Ran-binding protein 10 (ranbp10), Danio rerio

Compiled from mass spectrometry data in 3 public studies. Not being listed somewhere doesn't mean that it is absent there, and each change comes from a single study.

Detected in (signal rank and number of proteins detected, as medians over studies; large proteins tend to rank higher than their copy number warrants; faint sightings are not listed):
PAC2 cells — no. 2000 of 6400 (1 study)
ventricle — no. 3400 of 5000 (1 study)
atrium — no. 3700 of 5300 (1 study)
embryo — no. 4600 of 7700 (1 study)